## R3H domain-containing protein 2 (R3HDM2) in Homo sapiens

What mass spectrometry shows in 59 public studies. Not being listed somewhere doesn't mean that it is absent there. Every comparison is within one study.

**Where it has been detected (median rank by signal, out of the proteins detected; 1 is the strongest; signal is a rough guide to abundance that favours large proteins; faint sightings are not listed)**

* A549 cells (Homo sapiens with Influenza A virus): #3300 of 8600 (1 study)
* DKFZ-BT40 cells: #2800 of 5600 (1 study)
* U2OS cells: #4000 of 8100 (2 studies, 3600 to 4400)
* prefrontal cortex: #4300 of 8500 (1 study)
* cerebral cortex: #3700 of 5600 (1 study)
* mesenchymal stem cells: #4000 of 6300 (1 study)
* DKFZ-BT66 cells: #4000 of 5700 (1 study)
* MCF7 cells: #5000 of 8900 (1 study)
* Merkel cell carcinoma xenograft tumor (Homo sapiens with Mus musculus): #5500 of 11000 (1 study)
* iPSC-derived retinal pigment epithelium: #4600 of 7600 (1 study)
* LM2 cells: #4600 of 7100 (1 study)
* Ewing sarcoma cells: #4700 of 7300 (1 study)
* SW1463 cells: #5100 of 8600 (1 study)
* SEM cells: #5100 of 8100 (1 study)
* hippocampal graft (Homo sapiens with Mus musculus): #5000 of 7600 (1 study)
* SH-SY5Y cells: #5700 of 8400 (1 study)
* iPSC-derived dopaminergic neurons: #5900 of 8800 (1 study)
* induced pluripotent stem cells: #6200 of 9600 (1 study)
* HEK293 cells: #6000 of 8900 (4 studies, 4300 to 7300)
* embryoid bodies: #6400 of 9500 (1 study)
* T-REx-293 cells: #6200 of 8900 (1 study)
* Huh7 cells: #7100 of 11000 (1 study)
* iPSC-derived cardiomyocytes: #7400 of 11000 (1 study)
* SK-MEL-28 cells: #7400 of 11000 (1 study)

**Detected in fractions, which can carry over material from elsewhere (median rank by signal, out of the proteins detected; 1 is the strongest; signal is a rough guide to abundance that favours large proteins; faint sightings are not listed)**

* angular gyrus, sarkosyl-insoluble fraction: #1100 of 7500 (1 study)

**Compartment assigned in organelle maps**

* cytosol (UniProt gives nucleus): NCI-H2009 cells
* cytoplasmic ribonucleoprotein granule: HEK293 cells
* cytosol, including cytoskeleton (UniProt gives nucleus): U251 cells

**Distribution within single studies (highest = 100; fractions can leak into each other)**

* T47D cells 100, CAL-51 cells 90, HCC1143 cells 87, HCC1419 cells 74, down to BT-20 cells 40
* ALL-PO cells 100, SEM cells 68, A3 cells 66, SUP-B15 cells 63, down to HPB-ALL cells 34

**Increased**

* non-peripartum cardiomyopathy vs healthy donors, in left ventricular myocardium of adult women: 1.3-fold (n=4)
* day 2 vs day 0 of neuronal differentiation, in H9 human embryonic stem cells differentiating into induced neurons by NGN2 induction: 1.9-fold (n=2)
* day 4 vs day 0 of neuronal differentiation, in H9 human embryonic stem cells differentiating into induced neurons by NGN2 induction: 2.6-fold (n=2)
* day 6 vs day 0 of neuronal differentiation, in H9 human embryonic stem cells differentiating into induced neurons by NGN2 induction: 2.3-fold (n=2)
* day 8 vs day 0 of neuronal differentiation, in H9 human embryonic stem cells differentiating into induced neurons by NGN2 induction: 2.2-fold (n=2); this study has 2 more such comparisons
* passage 0 vs day 17 of differentiation, in human induced pluripotent stem cells differentiated into keratinocytes in culture: 1.7-fold (n=5)
* day 10 of neuronal differentiation vs undifferentiated iPSCs, in human KOLF2.1J iPSCs differentiated into neurons in culture: 1.9-fold (n=5)
* day 28 of neuronal differentiation vs undifferentiated iPSCs, in human KOLF2.1J iPSCs differentiated into neurons in culture: 1.7-fold (n=5)
* 10 nM R1881 vs ethanol vehicle, in human LNCaP cells grown in charcoal-stripped serum medium: 1.6-fold (n=3)
* sotorasib plus JWJ-01-306 vs sotorasib alone (5 days), in human pancreatic ductal adenocarcinoma cells: 2.3-fold (n=3)
* DOT1L inhibitor plus EZH2 inhibitor vs DMSO, in human SU-DHL-6 diffuse large B cell lymphoma cells: 1.7-fold (n=4)

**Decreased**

* auxin-induced UPF1 depletion (24 h) vs DMSO, in human HCT116 cells with auxin-inducible degron-tagged UPF1: 1.6-fold (n=4)
* hypoxia (1% O2, 1 week) vs normoxia (21% O2), in human HEK293 wild-type cells: 1.6-fold (n=3)
* MG132 vs DMSO in complete medium, in human HEK293T cells: 2-fold (n=4)
* MG132 vs DMSO in cysteine-free medium, in human HEK293T cells: 1.9-fold (n=4)
* day 7 of differentiation vs day 0 iPSCs, in human Ff-I01 iPSCs differentiated into hepatocyte-like cells in 2D culture: 1.7-fold (n=3)
* day 13 of differentiation vs day 0 iPSCs, in human Ff-I01 iPSCs differentiated into hepatocyte-like cells in 2D culture: 1.9-fold (n=3)
* day 17 of differentiation vs day 0 iPSCs, in human Ff-I01 iPSCs differentiated into hepatocyte-like cells in 2D culture: 6.6-fold (n=2)
* day 21 of differentiation vs day 0 iPSCs, in human Ff-I01 iPSCs differentiated into hepatocyte-like cells in 2D culture: 2.6-fold (n=3)
* long-term estrogen-deprived (LTED) vs parental, both serum-starved and unstimulated, in human MCF7 breast cancer cells: 2.8-fold (n=3)
* tamoxifen-resistant (TAMR) vs parental, both serum-starved and unstimulated, in human MCF7 breast cancer cells: 1.8-fold (n=3)
* sotorasib (5 days) vs DMSO, in human pancreatic ductal adenocarcinoma cells: 3.3-fold (n=3)
* 10 µM TBBPA vs DMSO (8 days), in in vitro differentiated human SGBS adipocytes: 1.7-fold (n=4)
* early-onset Alzheimer's disease vs age-matched cognitively unimpaired younger controls, in post-mortem middle temporal lobe grey matter from human donors: 1.5-fold (n=11)

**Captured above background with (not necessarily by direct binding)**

* BirA-ADAR1 p150 vs BirA-GFP, both interferon alpha 2a treated, in BioID proximity-labeling pull-downs from human Flp-In T-REx 293 cells: quantified only in p150 IFN (n=3)
* wild-type TTP-APEX2 pull-down vs GFP-APEX2 pull-down, in streptavidin pull-downs of APEX2-labelled proteins from human HEK293 cells expressing APEX2-fused constructs: 2.9-fold (n=3)
* BioID-Myc-EYA4 pull-down vs BioID-Myc alone, in streptavidin pull-downs of biotinylated proteins from human HEK293T cells expressing BioID-Myc constructs: 3.6-fold (n=4)
* wild-type TTP-APEX2 pull-down vs GFP-APEX2 control, in streptavidin pull-downs of APEX2-labelled proteins from doxycycline-induced human HEK293T cells expressing APEX2 fusion constructs: 3.6-fold (n=3)
* G3BP1-APEX vs NES-APEX pull-down, both with DMSO and arsenate stress, in streptavidin pull-downs of APEX-biotinylated proteins from tetracycline-induced human U2OS cells under sodium arsenate stress: 3.2-fold (n=3)
* G3BP1-APEX vs NES-APEX pull-down, both with QUMA-1 and arsenate stress, in streptavidin pull-downs of APEX-biotinylated proteins from tetracycline-induced human U2OS cells under sodium arsenate stress: 3.1-fold (n=4)
* MX2-TurboID fusion vs TurboID released from MX2 (T2A control), no interferon, in streptavidin pull-downs of biotinylated proteins from human U87-MG cells expressing doxycycline-induced MX2 constructs with TurboID: quantified only in MX2 -IFN (n=4)
* MX2-TurboID fusion vs TurboID released from MX2 (T2A control), both infected with HSV-1, in streptavidin pull-downs of biotinylated proteins from human U87-MG cells expressing doxycycline-induced MX2 constructs with TurboID: quantified only in MX2 HSV-1 (n=4)

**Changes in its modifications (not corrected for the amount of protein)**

* S143 phosphorylation (Q9Y2K5): thapsigargin (1 h) vs DMSO control, in human U2OS cells: 3.4-fold higher (n=4)
* S315 phosphorylation (Q9Y2K5): USP7 inhibitor (2 h) vs untreated, in human retinal pigment epithelial cells: 2-fold lower (n=3)
* S315 phosphorylation (Q9Y2K5): USP7 inhibitor (4 h) vs untreated, in human retinal pigment epithelial cells: 2.3-fold lower (n=2)
* S315 phosphorylation (Q9Y2K5): okadaic acid vs untreated, in human retinal pigment epithelial cells: 3.2-fold lower (n=3)
* S349 phosphorylation (Q9Y2K5): cardiac progenitor cell EVs (30 min) vs PBS, in human HMEC-1 microvascular endothelial cells: 1.7-fold lower (n=3)
* S349 phosphorylation (Q9Y2K5): cisplatin for 24 h vs untreated, V5 control cells, in human OVCAR5 ovarian cancer cells: 2-fold lower (n=4)
* S349 phosphorylation (Q9Y2K5): vvDD-IL2 vaccinia virus infection vs mock, in human PANC-1 pancreatic carcinoma cells: 1.4-fold lower (n=4)
* S349 phosphorylation (Q9Y2K5): USP7 inhibitor (4 h) vs untreated, in human retinal pigment epithelial cells: 1.4-fold lower (n=2)
* S349 phosphorylation (Q9Y2K5): okadaic acid vs untreated, in human retinal pigment epithelial cells: 1.3-fold lower (n=3)
* S349 phosphorylation (Q9Y2K5): DYRK1A(WT)-SFB overexpression vs parental, in human RPE-1 retinal pigment epithelial cells: 1.6-fold lower (n=4)
* S349 phosphorylation (Q9Y2K5): kinase-dead DYRK1A(K188R)-SFB vs wild-type DYRK1A-SFB overexpression, in human RPE-1 retinal pigment epithelial cells: 1.6-fold higher (n=4)
* S361 phosphorylation (Q9Y2K5): vvDD-IL2 vaccinia virus infection vs mock, in human PANC-1 pancreatic carcinoma cells: 1.4-fold lower (n=4)
* S361 phosphorylation (Q9Y2K5): DYRK1A(WT)-SFB overexpression vs parental, in human RPE-1 retinal pigment epithelial cells: 1.9-fold lower (n=4)
* S361 phosphorylation (Q9Y2K5): kinase-dead DYRK1A(K188R)-SFB vs wild-type DYRK1A-SFB overexpression, in human RPE-1 retinal pigment epithelial cells: 1.8-fold higher (n=4)
* S364 phosphorylation (Q9Y2K5): MRTX1257 (72 h) vs DMSO, in human NCI-H358 lung cancer cells: 1.6-fold lower (n=4)
* S855 phosphorylation (Q9Y2K5): vvDD-IL2 vaccinia virus infection vs mock, in human PANC-1 pancreatic carcinoma cells: 1.4-fold lower (n=4)
* S855 phosphorylation (Q9Y2K5): USP7 inhibitor (2 h) vs untreated, in human retinal pigment epithelial cells: 1.4-fold lower (n=3)
* S855 phosphorylation (Q9Y2K5): USP7 inhibitor (4 h) vs untreated, in human retinal pigment epithelial cells: 1.7-fold lower (n=2)
* S855 phosphorylation (Q9Y2K5): DYRK1B-SFB overexpression (doxycycline, 36 h) vs DYRK1B control line, in human RPE1 epithelial cells: 1.4-fold lower (n=2)
* T316 phosphorylation (Q9Y2K5): brigatinib (2.5 µM, 24 h) vs untreated, in human OVCAR-8 ovarian cancer cells: 1.6-fold lower (n=3)
* T879 phosphorylation (Q9Y2K5): DYRK1B-SFB overexpression (doxycycline, 36 h) vs DYRK1B control line, in human RPE1 epithelial cells: 1.4-fold higher (n=2)